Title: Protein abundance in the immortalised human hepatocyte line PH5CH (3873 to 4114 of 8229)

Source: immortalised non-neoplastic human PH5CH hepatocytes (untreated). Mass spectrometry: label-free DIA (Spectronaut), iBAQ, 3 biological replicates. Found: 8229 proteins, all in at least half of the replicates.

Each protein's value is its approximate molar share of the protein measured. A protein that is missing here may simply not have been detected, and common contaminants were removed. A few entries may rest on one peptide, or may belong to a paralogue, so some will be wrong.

Receptor expression-enhancing protein 4 (REEP4): 9.8 ppm; ORM1-like protein 3 (ORMDL3): 9.8 ppm; RNA N(6)-adenosine-methyltransferase METTL16 (METTL16): 9.8 ppm; Actin-histidine N-methyltransferase (SETD3): 9.8 ppm; Kinetochore protein Nuf2 (NUF2): 9.8 ppm; EH domain-binding protein 1-like protein 1 (EHBP1L1): 9.8 ppm; Lysosomal acid lipase/cholesteryl ester hydrolase (LIPA): 9.8 ppm; Polypeptide N-acetylgalactosaminyltransferase 1 (GALNT1): 9.8 ppm; tRNA (34-2'-O)-methyltransferase regulator WDR6 (WDR6): 9.8 ppm; Neural cell adhesion molecule L1 (L1CAM): 9.7 ppm; Tetratricopeptide repeat protein 5 (TTC5): 9.7 ppm; Huntingtin-interacting protein 1 (HIP1): 9.7 ppm; Protein AF1q (MLLT11): 9.7 ppm; Nuclear factor NF-kappa-B p105 subunit (NFKB1): 9.7 ppm.
Protein polybromo-1 (PBRM1): 9.7 ppm; Zinc transporter SLC39A7 (SLC39A7): 9.7 ppm; Magnesium-dependent phosphatase 1 (MDP1): 9.7 ppm; Mitochondrial ribonuclease P catalytic subunit (PRORP): 9.7 ppm; Equilibrative nucleobase transporter 1 (SLC43A3): 9.7 ppm; 40-kDa huntingtin-associated protein (F8A1): 9.7 ppm; Phosphatidylcholine translocator ABCB4 (ABCB4): 9.7 ppm; Beta-parvin (PARVB): 9.7 ppm; StAR-related lipid transfer protein 7, mitochondrial (STARD7): 9.6 ppm; Propionyl-CoA carboxylase beta chain, mitochondrial (PCCB): 9.6 ppm; Transducin-like enhancer protein 1 (TLE1): 9.6 ppm; mRNA-capping enzyme (RNGTT): 9.6 ppm; Rho guanine nucleotide exchange factor 7 (ARHGEF7): 9.6 ppm; Abscission/NoCut checkpoint regulator (ZFYVE19): 9.6 ppm.
Glycerol-3-phosphate dehydrogenase 1-like protein (GPD1L): 9.6 ppm; Vacuolar protein sorting-associated protein 26B (VPS26B): 9.6 ppm; Ubiquitin-protein ligase E3C (UBE3C): 9.6 ppm; Microtubule-actin cross-linking factor 1, isoforms 1/2/3/4/5 (MACF1): 9.6 ppm; Carbonic anhydrase 13 (CA13): 9.6 ppm; POU domain, class 6, transcription factor 1 (POU6F1): 9.6 ppm; Rho GTPase-activating protein 29 (ARHGAP29): 9.6 ppm; Endoplasmic reticulum aminopeptidase 1 (ERAP1): 9.6 ppm; FAD-dependent oxidoreductase domain-containing protein 1 (FOXRED1): 9.6 ppm; Liprin-alpha-1 (PPFIA1): 9.6 ppm; ATPase MORC2 (MORC2): 9.6 ppm; Nicotinate phosphoribosyltransferase (NAPRT): 9.6 ppm; DCC-interacting protein 13-alpha (APPL1): 9.6 ppm; Protein MAK16 homolog (MAK16): 9.6 ppm.
Alpha-ketoglutarate-dependent dioxygenase alkB homolog 4 (ALKBH4): 9.6 ppm; Vacuolar protein sorting-associated protein 33B (VPS33B): 9.5 ppm; Beta-glucuronidase (GUSB): 9.5 ppm; Something about silencing protein 10 (UTP3): 9.5 ppm; Septin-6 (SEPTIN6): 9.5 ppm; Cyclin-A2 (CCNA2): 9.5 ppm; Cell adhesion molecule CEACAM7 (CEACAM7): 9.5 ppm; Small subunit processome component 20 homolog (UTP20): 9.5 ppm; Ribosomal RNA-processing protein 8 (RRP8): 9.5 ppm; Chromobox protein homolog 8 (CBX8): 9.5 ppm; Calcium/calmodulin-dependent protein kinase type II subunit gamma (CAMK2G): 9.5 ppm; Armadillo repeat-containing protein 8 (ARMC8): 9.5 ppm; General transcription factor IIE subunit 1 (GTF2E1): 9.5 ppm; FAST kinase domain-containing protein 5, mitochondrial (FASTKD5): 9.5 ppm.
Pleckstrin homology domain-containing family F member 2 (PLEKHF2): 9.5 ppm; Regulator of G-protein signaling 19 (RGS19): 9.5 ppm; Hyaluronan mediated motility receptor (HMMR): 9.5 ppm; Glycosyltransferase 8 domain-containing protein 1 (GLT8D1): 9.5 ppm; Ubiquitin/ISG15-conjugating enzyme E2 L6 (UBE2L6): 9.5 ppm; Vacuolar protein sorting-associated protein 52 homolog (VPS52): 9.5 ppm; Cytochrome c oxidase copper chaperone (COX17): 9.4 ppm; Protein Hikeshi (HIKESHI): 9.4 ppm; Conserved oligomeric Golgi complex subunit 4 (COG4): 9.4 ppm; M-phase phosphoprotein 8 (MPHOSPH8): 9.4 ppm; Probable cysteine--tRNA ligase, mitochondrial (CARS2): 9.4 ppm; Haloacid dehalogenase-like hydrolase domain-containing protein 2 (HDHD2): 9.4 ppm; General transcription factor 3C polypeptide 1 (GTF3C1): 9.4 ppm; Kinesin-like protein KIF1C (KIF1C): 9.4 ppm.
Cullin-4A (CUL4A): 9.4 ppm; Signal-induced proliferation-associated protein 1 (SIPA1): 9.4 ppm; Mediator of RNA polymerase II transcription subunit 11 (MED11): 9.4 ppm; Tight junction-associated protein 1 (TJAP1): 9.4 ppm; Putative monooxygenase p33MONOX (KIAA1191): 9.4 ppm; Dehydrogenase/reductase SDR family member 1 (DHRS1): 9.4 ppm; Ran guanine nucleotide release factor (RANGRF): 9.4 ppm; Regulator of nonsense transcripts 2 (UPF2): 9.4 ppm; Rho family-interacting cell polarization regulator 1 (RIPOR1): 9.4 ppm; Ras association domain-containing protein 7 (RASSF7): 9.4 ppm; BLOC-1-related complex subunit 5 (BORCS5): 9.3 ppm; Beta-galactosidase (GLB1): 9.3 ppm; E3 ubiquitin-protein ligase NEDD4 (NEDD4): 9.3 ppm; Mitofusin-2 (MFN2): 9.3 ppm.
WD repeat-containing protein 3 (WDR3): 9.3 ppm; Phosphoribosyltransferase domain-containing protein 1 (PRTFDC1): 9.3 ppm; Phosphatidylinositol 3-kinase catalytic subunit type 3 (PIK3C3): 9.3 ppm; Pogo transposable element with ZNF domain (POGZ): 9.3 ppm; REST corepressor 1 (RCOR1): 9.3 ppm; Cytohesin-3 (CYTH3): 9.3 ppm; ARF GTPase-activating protein GIT1 (GIT1): 9.3 ppm; ATP-dependent RNA helicase DHX33 (DHX33): 9.3 ppm; Pituitary tumor-transforming gene 1 protein-interacting protein (PTTG1IP): 9.3 ppm; BLOC-1-related complex subunit 7 (BORCS7): 9.2 ppm; Cytochrome b-245 light chain (CYBA): 9.2 ppm; FHF complex subunit HOOK interacting protein 2A (FHIP2A): 9.2 ppm; Centrosomal protein 43 (CEP43): 9.2 ppm; Serine/Arginine-related protein 53 (RSRC1): 9.2 ppm.
Spermatid perinuclear RNA-binding protein (STRBP): 9.2 ppm; Glutathione-specific gamma-glutamylcyclotransferase 2 (CHAC2): 9.2 ppm; Transcription elongation factor 1 homolog (ELOF1): 9.2 ppm; Vacuolar protein sorting-associated protein 51 homolog (VPS51): 9.2 ppm; Adhesion G protein-coupled receptor E5 (ADGRE5): 9.2 ppm; Lysine-rich nucleolar protein 1 (KNOP1): 9.2 ppm; Large ribosomal subunit protein uL10m (MRPL10): 9.2 ppm; Rho GTPase-activating protein 12 (ARHGAP12): 9.2 ppm; Discoidin, CUB and LCCL domain-containing protein 2 (DCBLD2): 9.2 ppm; Amyloid-beta precursor protein (APP): 9.2 ppm; Nuclear receptor corepressor 2 (NCOR2): 9.2 ppm; Superkiller complex protein 2 (SKIC2): 9.2 ppm; Regulation of nuclear pre-mRNA domain-containing protein 2 (RPRD2): 9.2 ppm; N-acetylgalactosaminyltransferase 7 (GALNT7): 9.2 ppm.
Lysosomal alpha-mannosidase (MAN2B1): 9.1 ppm; Cytochrome P450 2S1 (CYP2S1): 9.1 ppm; Metalloreductase STEAP3 (STEAP3): 9.1 ppm; Vacuolar protein sorting-associated protein 53 homolog (VPS53): 9.1 ppm; Syntaxin-17 (STX17): 9.1 ppm; COMM domain-containing protein 6 (COMMD6): 9.1 ppm; REST corepressor 3 (RCOR3): 9.1 ppm; Alanine aminotransferase 2 (GPT2): 9.1 ppm; Protein FAM241B (FAM241B): 9.1 ppm; E3 ubiquitin-protein ligase KCMF1 (KCMF1): 9.1 ppm; General transcription factor 3C polypeptide 2 (GTF3C2): 9.1 ppm; Tripartite motif-containing protein 16 (TRIM16): 9.1 ppm; Protein TMED8 (TMED8): 9.1 ppm; Testis-specific Y-encoded-like protein 1 (TSPYL1): 9.1 ppm.
Vesicle transport protein SFT2C (SFT2D3): 9.1 ppm; OTU domain-containing protein 4 (OTUD4): 9.1 ppm; NADH-ubiquinone oxidoreductase chain 1 (MT-ND1): 9.1 ppm; Rho guanine nucleotide exchange factor 12 (ARHGEF12): 9 ppm; 1,4-alpha-glucan-branching enzyme (GBE1): 9 ppm; UDP-glucose 4-epimerase (GALE): 9 ppm; Sarcoplasmic/endoplasmic reticulum calcium ATPase regulator ARLN (ARLN): 9 ppm; 3-phosphoinositide-dependent protein kinase 1 (PDPK1): 9 ppm; Beta-1-syntrophin (SNTB1): 9 ppm; Intracellular hyaluronan-binding protein 4 (HABP4): 9 ppm; Endoplasmic reticulum transmembrane helix translocase (ATP13A1): 9 ppm; Two pore channel protein 1 (TPCN1): 9 ppm; Syntaxin-16 (STX16): 9 ppm; Ras GTPase-activating protein 1 (RASA1): 9 ppm.
Auxilin (DNAJC6): 9 ppm; Probable tRNA(His) guanylyltransferase (THG1L): 9 ppm; Protein UXT (UXT): 9 ppm; COMM domain-containing protein 8 (COMMD8): 9 ppm; Probable aminopeptidase NPEPL1 (NPEPL1): 9 ppm; Acyl-coenzyme A diphosphatase NUDT19 (NUDT19): 9 ppm; Putative heat shock protein HSP 90-alpha A4 (HSP90AA4P): 9 ppm; Ras association domain-containing protein 2 (RASSF2): 9 ppm; Death domain-associated protein 6 (DAXX): 9 ppm; UPF0489 protein C5orf22 (C5orf22): 9 ppm; THO complex subunit 2 (THOC2): 9 ppm; Sorting nexin-9 (SNX9): 9 ppm; Prostaglandin reductase 2 (PTGR2): 9 ppm; G patch domain-containing protein 11 (GPATCH11): 8.9 ppm.
Caspase-6 (CASP6): 8.9 ppm; mRNA decay activator protein ZFP36L1 (ZFP36L1): 8.9 ppm; Protein odr-4 homolog (ODR4): 8.9 ppm; Arginyl-tRNA--protein transferase 1 (ATE1): 8.9 ppm; Probable RNA-binding protein 19 (RBM19): 8.9 ppm; NF-kappa-B-activating protein (NKAP): 8.9 ppm; tRNA (cytidine(32)/guanosine(34)-2'-O)-methyltransferase (FTSJ1): 8.9 ppm; Death-associated protein kinase 3 (DAPK3): 8.9 ppm; General transcription factor IIH subunit 2 (GTF2H2): 8.9 ppm; Myosin light chain kinase, smooth muscle (MYLK): 8.9 ppm; Protein SAAL1 (SAAL1): 8.9 ppm; 3-keto-steroid reductase/17-beta-hydroxysteroid dehydrogenase 7 (HSD17B7): 8.9 ppm; WD repeat-containing protein 26 (WDR26): 8.9 ppm; B-cell CLL/lymphoma 7 protein family member C (BCL7C): 8.9 ppm.
Retinol dehydrogenase 14 (RDH14): 8.9 ppm; Origin recognition complex subunit 2 (ORC2): 8.9 ppm; Small glutamine-rich tetratricopeptide repeat-containing protein beta (SGTB): 8.9 ppm; Triokinase/FMN cyclase (TKFC): 8.8 ppm; Magnesium transporter NIPA1 (NIPA1): 8.8 ppm; Fructose-bisphosphate aldolase B (ALDOB): 8.8 ppm; Protein argonaute-2 (AGO2): 8.8 ppm; Fructosamine-3-kinase (FN3K): 8.8 ppm; Stearoyl-CoA desaturase (SCD): 8.8 ppm; Zinc finger protein 148 (ZNF148): 8.8 ppm; Splicing factor ESS-2 homolog (ESS2): 8.8 ppm; Arf-GAP with SH3 domain, ANK repeat and PH domain-containing protein 1 (ASAP1): 8.8 ppm; Chloride channel CLIC-like protein 1 (CLCC1): 8.8 ppm; HAUS augmin-like complex subunit 8 (HAUS8): 8.8 ppm.
Tryptophan--tRNA ligase, mitochondrial (WARS2): 8.8 ppm; Cyclin-dependent kinase inhibitor 1 (CDKN1A): 8.8 ppm; Protein SCAF11 (SCAF11): 8.8 ppm; WASH complex subunit 5 (WASHC5): 8.8 ppm; Protein TASOR (TASOR): 8.8 ppm; Cell death regulator Aven (AVEN): 8.8 ppm; Muskelin (MKLN1): 8.8 ppm; Ceramide transfer protein (CERT1): 8.8 ppm; N-alpha-acetyltransferase 30 (NAA30): 8.8 ppm; Plakophilin-4 (PKP4): 8.7 ppm; AP-1 complex subunit sigma-3 (AP1S3): 8.7 ppm; Neuropilin-1 (NRP1): 8.7 ppm; Hyaluronan and proteoglycan link protein 1 (HAPLN1): 8.7 ppm; UPF0235 protein C15orf40 (C15orf40): 8.7 ppm.
Serine/threonine-protein kinase A-Raf (ARAF): 8.7 ppm; Zinc finger CCCH domain-containing protein 7B (ZC3H7B): 8.7 ppm; Myelin regulatory factor (MYRF): 8.7 ppm; L-2-hydroxyglutarate dehydrogenase, mitochondrial (L2HGDH): 8.7 ppm; Activating signal cointegrator 1 complex subunit 2 (ASCC2): 8.7 ppm; Mitochondrial chaperone BCS1 (BCS1L): 8.7 ppm; Nucleoside diphosphate kinase, mitochondrial (NME4): 8.7 ppm; Zinc finger CCCH-type antiviral protein 1-like (ZC3HAV1L): 8.7 ppm; Nonsense-mediated mRNA decay factor SMG8 (SMG8): 8.6 ppm; Matrix-remodeling-associated protein 7 (MXRA7): 8.6 ppm; E3 ubiquitin-protein ligase LRSAM1 (LRSAM1): 8.6 ppm; Alcohol dehydrogenase 6 (ADH6): 8.6 ppm; Non-structural maintenance of chromosomes element 3 homolog (NSMCE3): 8.6 ppm; 2'-5'-oligoadenylate synthase 3 (OAS3): 8.6 ppm.
Engulfment and cell motility protein 2 (ELMO2): 8.6 ppm; Polycomb protein EED (EED): 8.6 ppm; Paralemmin-1 (PALM): 8.6 ppm; Pleckstrin homology domain-containing family A member 2 (PLEKHA2): 8.6 ppm; 18S rRNA aminocarboxypropyltransferase (TSR3): 8.6 ppm; Mothers against decapentaplegic homolog 4 (SMAD4): 8.6 ppm; Phospholipase A and acyltransferase 3 (PLAAT3): 8.6 ppm; Pleckstrin homology-like domain family B member 1 (PHLDB1): 8.6 ppm; Anion exchange protein 2 (SLC4A2): 8.6 ppm; Peptidyl-prolyl cis-trans isomerase FKBP1B (FKBP1B): 8.6 ppm; Desmoglein-2 (DSG2): 8.6 ppm; Profilin-3 (PFN3): 8.6 ppm; Zinc fingers and homeoboxes protein 2 (ZHX2): 8.5 ppm; Mitochondrial ornithine transporter 1 (SLC25A15): 8.5 ppm.
Exocyst complex component 8 (EXOC8): 8.5 ppm; CDK-activating kinase assembly factor MAT1 (MNAT1): 8.5 ppm; Serine/threonine-protein kinase RIO1 (RIOK1): 8.5 ppm; Ras-related protein Rab-24 (RAB24): 8.5 ppm; Golgin subfamily A member 3 (GOLGA3): 8.5 ppm; Chromatin assembly factor 1 subunit A (CHAF1A): 8.5 ppm; Ephrin-B1 (EFNB1): 8.5 ppm; Aryl hydrocarbon receptor (AHR): 8.5 ppm; Solute carrier family 35 member E1 (SLC35E1): 8.5 ppm; Raftlin (RFTN1): 8.5 ppm; SLIT-ROBO Rho GTPase-activating protein 2 (SRGAP2): 8.5 ppm; Protein MIS12 homolog (MIS12): 8.5 ppm; Signal transducer and activator of transcription 6 (STAT6): 8.5 ppm; Kin of IRRE-like protein 1 (KIRREL1): 8.4 ppm.
Gem-associated protein 4 (GEMIN4): 8.4 ppm; Stearoyl-CoA desaturase 5 (SCD5): 8.4 ppm; Integrator complex subunit 11 (INTS11): 8.4 ppm; Striatin-interacting protein 1 (STRIP1): 8.4 ppm.